Title: Proteins in human glioblastoma tissue regions sampled by imaging-guided on-tissue digestion (1 to 392 of 3138)

Frozen sections of newly diagnosed human glioblastomas were first mapped by MALDI mass spectrometry imaging, which split the tumours into three molecularly distinct region types. Small areas of about 1 mm² chosen from these maps were digested in place with LysC and trypsin, and the peptides were lifted off by liquid microjunction extraction and analysed by label-free LC-MS/MS. This page pools all sampled regions across tumours, so it describes glioblastoma tissue in general rather than any one region type.

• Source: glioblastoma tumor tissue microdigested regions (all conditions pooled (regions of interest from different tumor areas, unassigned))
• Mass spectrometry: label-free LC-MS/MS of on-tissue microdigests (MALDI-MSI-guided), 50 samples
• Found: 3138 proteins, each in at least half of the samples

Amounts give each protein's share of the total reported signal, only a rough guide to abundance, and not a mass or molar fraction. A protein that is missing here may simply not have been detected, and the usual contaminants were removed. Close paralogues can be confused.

Hemoglobin subunit beta (HBB): 75000 ppm; Glial fibrillary acidic protein (GFAP): 56000 ppm; Actin, cytoplasmic 1 (ACTB): 52000 ppm; Hemoglobin subunit alpha (HBA1): 41000 ppm; Vimentin (VIM): 40000 ppm; Tubulin alpha-1B chain (TUBA1B): 26000 ppm; Albumin (ALB): 21000 ppm; Tubulin beta-4B chain (TUBB4B): 20000 ppm; Glyceraldehyde-3-phosphate dehydrogenase (GAPDH): 20000 ppm; Dihydropyrimidinase-related protein 2 (DPYSL2): 15000 ppm; Histone H4 (H4C1): 14000 ppm; Histone H2A type 2-C (H2AC20/H2AC18): 9900 ppm; Elongation factor 1-alpha 1 (EEF1A1/EEF1A1P5): 9300 ppm; Pyruvate kinase PKM (PKM): 9300 ppm.
Fructose-bisphosphate aldolase A (ALDOA): 8000 ppm; Histone H2B type 2-F (H2BC18/H2BC14/H2BC15/…): 7700 ppm; Heat shock protein HSP 90-alpha (HSP90AA1): 6800 ppm; Heat shock cognate 71 kDa protein (HSPA8): 6800 ppm; Creatine kinase B-type (CKB): 6800 ppm; Alpha-enolase (ENO1): 6400 ppm; Tubulin beta-2A chain (TUBB2A): 5700 ppm; Plectin (PLEC): 5500 ppm; Spectrin beta chain, non-erythrocytic 1 (SPTBN1): 5500 ppm; Spectrin alpha chain, non-erythrocytic 1 (SPTAN1): 5300 ppm; Phosphoglycerate kinase 1 (PGK1): 5000 ppm; Myelin basic protein (MBP): 4900 ppm; ATP synthase F(1) complex subunit beta, mitochondrial (ATP5F1B): 4900 ppm; Apolipoprotein A-I (APOA1): 4900 ppm.
Alpha-1-antitrypsin (SERPINA1): 4800 ppm; Cofilin-1 (CFL1): 4700 ppm; ATP synthase F(1) complex subunit alpha, mitochondrial (ATP5F1A): 4600 ppm; Annexin A1 (ANXA1): 4500 ppm; Peptidyl-prolyl cis-trans isomerase A (PPIA): 4500 ppm; Microtubule-associated protein 1B (MAP1B): 4300 ppm; Dihydropyrimidinase-related protein 3 (DPYSL3): 4300 ppm; Phosphatidylethanolamine-binding protein 1 (PEBP1): 3800 ppm; Alpha-crystallin B chain (CRYAB): 3800 ppm; Myosin-9 (MYH9): 3800 ppm; Neuroblast differentiation-associated protein AHNAK (AHNAK): 3800 ppm; Peroxiredoxin-1 (PRDX1): 3600 ppm; Histone H1.4 (H1-4): 3300 ppm; Superoxide dismutase [Mn], mitochondrial (SOD2): 3300 ppm.
Filamin-A (FLNA): 3300 ppm; Cytoplasmic dynein 1 heavy chain 1 (DYNC1H1): 3200 ppm; 60 kDa heat shock protein, mitochondrial (HSPD1): 3200 ppm; L-lactate dehydrogenase B chain (LDHB): 3000 ppm; Endoplasmic reticulum chaperone BiP (HSPA5): 3000 ppm; Nestin (NES): 2900 ppm; Endoplasmin (HSP90B1): 2900 ppm; Annexin A2 (ANXA2/ANXA2P2): 2800 ppm; Clathrin heavy chain 1 (CLTC): 2800 ppm; Glucose-6-phosphate isomerase (GPI): 2800 ppm; 14-3-3 protein zeta/delta (YWHAZ): 2600 ppm; Nicotinamide phosphoribosyltransferase (NAMPT): 2600 ppm; Heterogeneous nuclear ribonucleoproteins A2/B1 (HNRNPA2B1): 2500 ppm; Profilin-1 (PFN1): 2500 ppm.
Gelsolin (GSN): 2400 ppm; Complement C3 (C3): 2400 ppm; Peroxiredoxin-6 (PRDX6): 2300 ppm; Moesin (MSN): 2200 ppm; Heat shock protein beta-1 (HSPB1): 2200 ppm; Septin-2 (SEPTIN2): 2200 ppm; Heat shock protein HSP 90-beta (HSP90AB1): 2200 ppm; Triosephosphate isomerase (TPI1): 2100 ppm; 2',3'-cyclic-nucleotide 3'-phosphodiesterase (CNP): 2100 ppm; Glutathione S-transferase P (GSTP1): 2100 ppm; Protein disulfide-isomerase A3 (PDIA3): 2000 ppm; Annexin A5 (ANXA5): 2000 ppm; Sodium/potassium-transporting ATPase subunit alpha-3 (ATP1A3): 2000 ppm; Aquaporin-4 (AQP4): 2000 ppm.
Carbonic anhydrase 2 (CA2): 2000 ppm; Septin-7 (SEPTIN7): 1900 ppm; Malate dehydrogenase, mitochondrial (MDH2): 1800 ppm; Thymosin beta-4 (TMSB4X): 1800 ppm; Aconitate hydratase, mitochondrial (ACO2): 1800 ppm; Rab GDP dissociation inhibitor alpha (GDI1): 1800 ppm; Carbonyl reductase [NADPH] 1 (CBR1): 1800 ppm; Fructose-bisphosphate aldolase C (ALDOC): 1800 ppm; Hemoglobin subunit delta (HBD): 1800 ppm; Histone H1.5 (H1-5): 1700 ppm; Tubulin beta chain (TUBB): 1700 ppm; Transitional endoplasmic reticulum ATPase (VCP): 1700 ppm; Serotransferrin (TF): 1600 ppm; Carbonic anhydrase 1 (CA1): 1600 ppm.
Microtubule-associated protein 4 (MAP4): 1500 ppm; L-lactate dehydrogenase A chain (LDHA): 1500 ppm; Heat shock 70 kDa protein 1B (HSPA1B/HSPA1A): 1500 ppm; Ubiquitin-like modifier-activating enzyme 1 (UBA1): 1500 ppm; Talin-1 (TLN1): 1400 ppm; Transketolase (TKT): 1400 ppm; Alpha-actinin-1 (ACTN1): 1400 ppm; Tropomyosin alpha-3 chain (TPM3): 1400 ppm; Peroxiredoxin-2 (PRDX2): 1400 ppm; Guanine nucleotide-binding protein G(o) subunit alpha (GNAO1): 1300 ppm; Clusterin (CLU): 1300 ppm; Fibrinogen beta chain (FGB): 1300 ppm; Malate dehydrogenase, cytoplasmic (MDH1): 1300 ppm; Fatty acid-binding protein, brain (FABP7): 1300 ppm.
Nucleoside diphosphate kinase B (NME2/NME1): 1300 ppm; Dihydropyrimidinase-related protein 1 (CRMP1): 1300 ppm; Fibrinogen alpha chain (FGA): 1300 ppm; Cytosolic non-specific dipeptidase (CNDP2): 1200 ppm; Phosphoglycerate mutase 1 (PGAM1): 1200 ppm; Microtubule-associated protein 2 (MAP2): 1200 ppm; WD repeat-containing protein 1 (WDR1): 1200 ppm; High mobility group protein B1 (HMGB1): 1200 ppm; Heterogeneous nuclear ribonucleoprotein K (HNRNPK): 1200 ppm; Glutamate dehydrogenase 1, mitochondrial (GLUD1): 1200 ppm; Ubiquitin carboxyl-terminal hydrolase isozyme L1 (UCHL1): 1100 ppm; GTP-binding nuclear protein Ran (RAN): 1100 ppm; Stress-70 protein, mitochondrial (HSPA9): 1100 ppm; Neutral alpha-glucosidase AB (GANAB): 1100 ppm.
10 kDa heat shock protein, mitochondrial (HSPE1): 1100 ppm; Isocitrate dehydrogenase [NADP], mitochondrial (IDH2): 1100 ppm; Heterogeneous nuclear ribonucleoprotein U (HNRNPU): 1100 ppm; Rho GDP-dissociation inhibitor 1 (ARHGDIA): 1100 ppm; 14-3-3 protein epsilon (YWHAE): 1100 ppm; Neurofilament medium polypeptide (NEFM): 1100 ppm; Septin-11 (SEPTIN11): 1100 ppm; Tubulin beta-3 chain (TUBB3): 1100 ppm; Tubulin beta-4A chain (TUBB4A): 1100 ppm; Heterogeneous nuclear ribonucleoprotein A1 (HNRNPA1/HNRNPA1L2): 1000 ppm; Puromycin-sensitive aminopeptidase (NPEPPS): 1000 ppm; Regulator of nonsense transcripts 1 (UPF1): 1000 ppm; Large ribosomal subunit protein P2 (RPLP2): 1000 ppm; Peroxiredoxin-5, mitochondrial (PRDX5): 1000 ppm.
Stathmin (STMN1): 1000 ppm; Calreticulin (CALR): 990 ppm; Neuromodulin (GAP43): 990 ppm; Microtubule-associated protein tau (MAPT): 980 ppm; Protein disulfide-isomerase (P4HB): 970 ppm; Ankyrin-2 (ANK2): 970 ppm; Glycogen phosphorylase, brain form (PYGB): 960 ppm; Reticulon-4 (RTN4): 950 ppm; Calnexin (CANX): 940 ppm; Sodium/potassium-transporting ATPase subunit alpha-1 (ATP1A1): 930 ppm; Septin-8 (SEPTIN8): 930 ppm; Acyl-CoA-binding protein (DBI): 910 ppm; Ras GTPase-activating-like protein IQGAP1 (IQGAP1): 910 ppm; Tenascin (TNC): 910 ppm.
Alpha-actinin-4 (ACTN4): 890 ppm; Cytochrome b-c1 complex subunit 2, mitochondrial (UQCRC2): 880 ppm; N(G),N(G)-dimethylarginine dimethylaminohydrolase 1 (DDAH1): 880 ppm; Elongation factor 2 (EEF2): 870 ppm; Histone H2B type 2-E (H2BC21/H2BC3/H2BC17/…): 870 ppm; Nucleolin (NCL): 840 ppm; Alpha-2-macroglobulin (A2M): 830 ppm; Mitogen-activated protein kinase 1 (MAPK1): 830 ppm; Protein disulfide-isomerase A4 (PDIA4): 830 ppm; Synaptic vesicle membrane protein VAT-1 homolog (VAT1): 820 ppm; Alpha-aminoadipic semialdehyde dehydrogenase (ALDH7A1): 820 ppm; Excitatory amino acid transporter 1 (SLC1A3): 820 ppm; Protein disulfide-isomerase A6 (PDIA6): 810 ppm; Fibrinogen gamma chain (FGG): 810 ppm.
Hexokinase-1 (HK1): 770 ppm; Ferritin light chain (FTL): 770 ppm; Amine oxidase [flavin-containing] B (MAOB): 760 ppm; Aspartate aminotransferase, mitochondrial (GOT2): 750 ppm; Annexin A6 (ANXA6): 740 ppm; Vesicle-fusing ATPase (NSF): 740 ppm; Serine/threonine-protein phosphatase 2A 65 kDa regulatory subunit A alpha isoform (PPP2R1A): 740 ppm; Small ribosomal subunit protein uS3 (RPS3): 740 ppm; Ras-related protein Rab-7a (RAB7A): 730 ppm; X-ray repair cross-complementing protein 6 (XRCC6): 720 ppm; MICOS complex subunit MIC60 (IMMT): 710 ppm; Immunoglobulin heavy constant gamma 1 (IGHG1): 710 ppm; Core histone macro-H2A.1 (MACROH2A1): 710 ppm; Peptidyl-prolyl cis-trans isomerase B (PPIB): 710 ppm.
Galectin-1 (LGALS1): 710 ppm; Septin-9 (SEPTIN9): 700 ppm; Trifunctional enzyme subunit alpha, mitochondrial (HADHA): 690 ppm; Fascin (FSCN1): 680 ppm; Elongation factor Tu, mitochondrial (TUFM): 680 ppm; Heterogeneous nuclear ribonucleoprotein M (HNRNPM): 680 ppm; Transthyretin (TTR): 670 ppm; D-3-phosphoglycerate dehydrogenase (PHGDH): 660 ppm; Cathepsin D (CTSD): 660 ppm; Heterogeneous nuclear ribonucleoprotein D0 (HNRNPD): 650 ppm; Elongation factor 1-gamma (EEF1G): 650 ppm; Eukaryotic initiation factor 4A-I (EIF4A1): 650 ppm; ADP-ribosylation factor 1 (ARF1/ARF3): 650 ppm; Serpin H1 (SERPINH1): 650 ppm.
Microtubule-associated protein 1A (MAP1A): 640 ppm; Band 4.1-like protein 2 (EPB41L2): 640 ppm; Myristoylated alanine-rich C-kinase substrate (MARCKS): 630 ppm; Astrocytic phosphoprotein PEA-15 (PEA15): 630 ppm; Large ribosomal subunit protein uL4 (RPL4): 630 ppm; Prelamin-A/C (LMNA): 630 ppm; Hsc70-interacting protein (ST13/ST13P4): 630 ppm; ATP synthase peripheral stalk subunit OSCP, mitochondrial (ATP5PO): 620 ppm; Alpha-1-antichymotrypsin (SERPINA3): 620 ppm; Neurofilament light polypeptide (NEFL): 620 ppm; Brain acid soluble protein 1 (BASP1): 620 ppm; Complement C4-B (C4B): 620 ppm; Alpha-adducin (ADD1): 620 ppm; Cytosol aminopeptidase (LAP3): 610 ppm.
Phosphoserine aminotransferase (PSAT1): 600 ppm; Cytochrome c (CYCS): 600 ppm; Heterogeneous nuclear ribonucleoproteins C1/C2 (HNRNPC): 590 ppm; Parkinson disease protein 7 (PARK7): 590 ppm; Cullin-associated NEDD8-dissociated protein 1 (CAND1): 580 ppm; Thymosin beta-10 (TMSB10): 580 ppm; Adenosine 5'-monophosphoramidase HINT1 (HINT1): 580 ppm; Apolipoprotein E (APOE): 570 ppm; Cystatin-B (CSTB): 570 ppm; Cysteine-rich protein 2 (CRIP2): 560 ppm; Exportin-2 (CSE1L): 560 ppm; Galectin-3 (LGALS3): 560 ppm; Receptor-type tyrosine-protein phosphatase zeta (PTPRZ1): 560 ppm; Gamma-enolase (ENO2): 550 ppm.
Calcium/calmodulin-dependent protein kinase type II subunit alpha (CAMK2A): 550 ppm; V-type proton ATPase catalytic subunit A (ATP6V1A): 550 ppm; T-complex protein 1 subunit zeta (CCT6A): 550 ppm; Dynamin-1 (DNM1): 540 ppm; Fibronectin (FN1): 540 ppm; Filamin-C (FLNC): 530 ppm; Trifunctional enzyme subunit beta, mitochondrial (HADHB): 530 ppm; T-complex protein 1 subunit beta (CCT2): 530 ppm; Myosin light polypeptide 6 (MYL6): 530 ppm; Caldesmon (CALD1): 530 ppm; V-type proton ATPase subunit B, brain isoform (ATP6V1B2): 520 ppm; 14-3-3 protein beta/alpha (YWHAB): 520 ppm; F-actin-capping protein subunit alpha-2 (CAPZA2): 520 ppm; Band 4.1-like protein 3 (EPB41L3): 520 ppm.
Stress-induced-phosphoprotein 1 (STIP1): 520 ppm; Far upstream element-binding protein 2 (KHSRP): 510 ppm; Matrin-3 (MATR3): 510 ppm; Synapsin-1 (SYN1): 510 ppm; Myosin-10 (MYH10): 510 ppm; X-ray repair cross-complementing protein 5 (XRCC5): 500 ppm; Interleukin enhancer-binding factor 3 (ILF3): 500 ppm; Apolipoprotein A-IV (APOA4): 500 ppm; ATP-dependent 6-phosphofructokinase, muscle type (PFKM): 490 ppm; Actin-related protein 2/3 complex subunit 4 (ARPC4): 490 ppm; Tubulin beta-2B chain (TUBB2B): 490 ppm; Protein NDRG2 (NDRG2): 490 ppm; Rab GDP dissociation inhibitor beta (GDI2): 480 ppm; T-complex protein 1 subunit theta (CCT8): 480 ppm.
Actin-related protein 2 (ACTR2): 480 ppm; A-kinase anchor protein 12 (AKAP12): 480 ppm; Ubiquitin-conjugating enzyme E2 N (UBE2N): 480 ppm; Heat shock 70 kDa protein 4 (HSPA4): 480 ppm; Dihydropyrimidinase-related protein 5 (DPYSL5): 480 ppm; Heterogeneous nuclear ribonucleoprotein A3 (HNRNPA3): 480 ppm; Fatty acid synthase (FASN): 470 ppm; Actin-related protein 3 (ACTR3): 470 ppm; Polyadenylate-binding protein 1 (PABPC1/PABPC3): 470 ppm; C-1-tetrahydrofolate synthase, cytoplasmic (MTHFD1): 470 ppm; Methylmalonate-semialdehyde/malonate-semialdehyde dehydrogenase [acylating], mitochondrial (ALDH6A1): 470 ppm; Heterogeneous nuclear ribonucleoprotein L (HNRNPL): 470 ppm; ATP-dependent RNA helicase A (DHX9): 470 ppm; Ezrin (EZR): 470 ppm.
Acetyl-CoA acetyltransferase, mitochondrial (ACAT1): 460 ppm; Cysteine and glycine-rich protein 1 (CSRP1): 460 ppm; 6-phosphogluconate dehydrogenase, decarboxylating (PGD): 460 ppm; Eukaryotic translation initiation factor 5A-1 (EIF5A): 460 ppm; T-complex protein 1 subunit gamma (CCT3): 460 ppm; Heterogeneous nuclear ribonucleoprotein R (HNRNPR): 460 ppm; Reticulon-1 (RTN1): 460 ppm; Alpha-internexin (INA): 450 ppm; Delta-1-pyrroline-5-carboxylate dehydrogenase, mitochondrial (ALDH4A1): 450 ppm; Calumenin (CALU): 450 ppm; Ras-related protein Rab-14 (RAB14): 450 ppm; Elongation factor 1-delta (EEF1D): 450 ppm; T-complex protein 1 subunit delta (CCT4): 440 ppm; TBC1 domain family member 15 (TBC1D15): 440 ppm.
ATP-dependent 6-phosphofructokinase, platelet type (PFKP): 440 ppm; Small ribosomal subunit protein uS2 (RPSA): 440 ppm; Cytochrome b-c1 complex subunit 1, mitochondrial (UQCRC1): 440 ppm; Actin-related protein 2/3 complex subunit 2 (ARPC2): 440 ppm; Serine/threonine-protein kinase DCLK1 (DCLK1): 440 ppm; Large ribosomal subunit protein uL30 (RPL7): 440 ppm; Aspartate--tRNA ligase, cytoplasmic (DARS1): 430 ppm; Importin subunit beta-1 (KPNB1): 430 ppm; Poly [ADP-ribose] polymerase 1 (PARP1): 430 ppm; Transgelin-2 (TAGLN2): 430 ppm; Adenylate kinase isoenzyme 1 (AK1): 430 ppm; Staphylococcal nuclease domain-containing protein 1 (SND1): 430 ppm; Prohibitin 1 (PHB1): 430 ppm; Isocitrate dehydrogenase [NADP] cytoplasmic (IDH1): 430 ppm.
ATP synthase peripheral stalk subunit F6, mitochondrial (ATP5PF): 430 ppm; Large ribosomal subunit protein eL8 (RPL7A): 420 ppm; Small ribosomal subunit protein uS15 (RPS13): 420 ppm; ADP/ATP translocase 3 (SLC25A6): 420 ppm; Glucosidase 2 subunit beta (PRKCSH): 420 ppm; Calponin-3 (CNN3): 420 ppm; Ras-related protein Rab-11B (RAB11B/RAB11A): 420 ppm; Secernin-1 (SCRN1): 420 ppm; Perilipin-3 (PLIN3): 410 ppm; 4-trimethylaminobutyraldehyde dehydrogenase (ALDH9A1): 410 ppm; Small ribosomal subunit protein eS8 (RPS8): 410 ppm; DNA-dependent protein kinase catalytic subunit (PRKDC): 410 ppm; Dynactin subunit 2 (DCTN2): 400 ppm; UTP--glucose-1-phosphate uridylyltransferase (UGP2): 400 ppm.
Neural cell adhesion molecule 1 (NCAM1): 400 ppm; Major vault protein (MVP): 400 ppm; Amino acid transporter heavy chain SLC3A2 (SLC3A2): 390 ppm; Glutamine synthetase (GLUL): 390 ppm; Large ribosomal subunit protein uL10 (RPLP0): 390 ppm; Peptidyl-prolyl cis-trans isomerase FKBP3 (FKBP3): 390 ppm; Dihydropteridine reductase (QDPR): 390 ppm; Radixin (RDX): 390 ppm; Syntaxin-binding protein 1 (STXBP1): 390 ppm; Lamina-associated polypeptide 2, isoforms beta/gamma (TMPO): 390 ppm; Chloride intracellular channel protein 4 (CLIC4): 380 ppm; ATP-dependent 6-phosphofructokinase, liver type (PFKL): 380 ppm; Collagen alpha-3(VI) chain (COL6A3): 380 ppm; Guanine nucleotide-binding protein G(I)/G(S)/G(T) subunit beta-1 (GNB1): 380 ppm.
Fumarate hydratase, mitochondrial (FH): 380 ppm; Myotrophin (MTPN): 380 ppm; Large ribosomal subunit protein eL27 (RPL27): 380 ppm; Phosphoglucomutase-1 (PGM1): 380 ppm; Proteasome activator complex subunit 1 (PSME1): 380 ppm; Small ribosomal subunit protein uS9 (RPS16): 380 ppm; 14-3-3 protein gamma (YWHAG): 380 ppm; NAD(P) transhydrogenase, mitochondrial (NNT): 380 ppm; Catalase (CAT): 370 ppm; Tripeptidyl-peptidase 1 (TPP1): 370 ppm; Apolipoprotein A-II (APOA2): 370 ppm; Ubiquitin carboxyl-terminal hydrolase 5 (USP5): 370 ppm; Ferritin heavy chain (FTH1): 370 ppm; Cytochrome c oxidase subunit 5B, mitochondrial (COX5B): 370 ppm.
Histone H2A.V (H2AZ2/H2AZ1): 370 ppm; Aldehyde dehydrogenase, mitochondrial (ALDH2): 370 ppm; Amyloid-beta precursor protein (APP): 370 ppm; Plasma membrane calcium-transporting ATPase 1 (ATP2B1): 370 ppm; Adenylyl cyclase-associated protein 1 (CAP1): 360 ppm; Serine/threonine-protein kinase PAK 2 (PAK2): 360 ppm; E3 ubiquitin-protein ligase TRIM4 (TRIM4): 360 ppm; Tropomyosin alpha-4 chain (TPM4): 360 ppm; Probable ATP-dependent RNA helicase DDX17 (DDX17): 360 ppm; Alcohol dehydrogenase class-3 (ADH5): 360 ppm; Bifunctional purine biosynthesis protein ATIC (ATIC): 360 ppm; Citrate synthase, mitochondrial (CS): 360 ppm; Reticulocalbin-1 (RCN1): 360 ppm; T-complex protein 1 subunit epsilon (CCT5): 360 ppm.
Small ribosomal subunit protein eS19 (RPS19): 360 ppm; ATP synthase peripheral stalk subunit d, mitochondrial (ATP5PD): 350 ppm; Ras-related protein Rab-6A (RAB6A): 350 ppm; Catenin alpha-2 (CTNNA2): 350 ppm; Transcription intermediary factor 1-beta (TRIM28): 350 ppm; 2,4-dienoyl-CoA reductase [(3E)-enoyl-CoA-producing], mitochondrial (DECR1): 350 ppm; NADH-cytochrome b5 reductase 3 (CYB5R3): 340 ppm; Small ribosomal subunit protein uS11 (RPS14): 340 ppm; T-complex protein 1 subunit eta (CCT7): 340 ppm; Gap junction alpha-1 protein (GJA1): 340 ppm; Large ribosomal subunit protein eL6 (RPL6): 340 ppm; Prohibitin-2 (PHB2): 340 ppm; Histone H1.2 (H1-2): 340 ppm; Peroxisomal multifunctional enzyme type 2 (HSD17B4): 340 ppm.
Small ribosomal subunit protein uS4 (RPS9): 340 ppm; Tubulin alpha-4A chain (TUBA4A): 330 ppm; Catenin beta-1 (CTNNB1): 330 ppm; Cytoskeleton-associated protein 4 (CKAP4): 330 ppm; Heterogeneous nuclear ribonucleoprotein Q (SYNCRIP): 330 ppm; Nucleosome assembly protein 1-like 4 (NAP1L4): 330 ppm; 14-3-3 protein theta (YWHAQ): 320 ppm; 6-phosphogluconolactonase (PGLS): 320 ppm; Elongation factor 1-beta (EEF1B2): 320 ppm; Large ribosomal subunit protein uL11 (RPL12): 320 ppm; Dynactin subunit 1 (DCTN1): 320 ppm; Bifunctional phosphoribosylaminoimidazole carboxylase/phosphoribosylaminoimidazole succinocarboxamide synthetase (PAICS): 320 ppm; Alanine--tRNA ligase, cytoplasmic (AARS1): 320 ppm; RNA-binding motif protein, X chromosome (RBMX): 320 ppm.
LIM and SH3 domain protein 1 (LASP1): 320 ppm; T-complex protein 1 subunit alpha (TCP1): 310 ppm; Kinectin (KTN1): 310 ppm; Sarcoplasmic/endoplasmic reticulum calcium ATPase 2 (ATP2A2): 310 ppm; RNA-splicing ligase RtcB homolog (RTCB): 310 ppm; Inter-alpha-trypsin inhibitor heavy chain H2 (ITIH2): 310 ppm; Spliceosome RNA helicase DDX39B (DDX39B): 310 ppm; Microtubule-associated protein RP/EB family member 1 (MAPRE1): 300 ppm; Cytochrome c oxidase subunit 4 isoform 1, mitochondrial (COX4I1): 300 ppm; Large ribosomal subunit protein uL3 (RPL3): 300 ppm; Glutathione peroxidase 1 (GPX1): 300 ppm; 14-3-3 protein eta (YWHAH): 300 ppm; AP-2 complex subunit beta (AP2B1): 300 ppm; Guanine nucleotide-binding protein G(i) subunit alpha-2 (GNAI2): 300 ppm.
Small ribosomal subunit protein eS25 (RPS25): 300 ppm; Drebrin (DBN1): 300 ppm; Hypoxia up-regulated protein 1 (HYOU1): 300 ppm; Large ribosomal subunit protein eL18 (RPL18): 300 ppm; Splicing factor, proline- and glutamine-rich (SFPQ): 300 ppm; Protein S100-B (S100B): 300 ppm; Large ribosomal subunit protein eL22 (RPL22): 290 ppm; Band 4.1-like protein 1 (EPB41L1): 290 ppm; Angiotensinogen (AGT): 290 ppm; Complement component 1 Q subcomponent-binding protein, mitochondrial (C1QBP): 290 ppm; Interleukin enhancer-binding factor 2 (ILF2): 290 ppm; Ras-related protein Rab-1B (RAB1B): 290 ppm; Sodium/potassium-transporting ATPase subunit alpha-2 (ATP1A2): 290 ppm; CAP-Gly domain-containing linker protein 2 (CLIP2): 290 ppm.

Glial fibrillary acidic protein, vimentin, nestin, creatine kinase B and dihydropyrimidinase-related proteins rank high, consistent with an astrocytic, partly immature tumour. Haemoglobin chains, albumin, apolipoprotein A-I and alpha-1-antitrypsin come from blood within the resected tissue. Myelin basic protein points to infiltrated white matter in some sampled areas.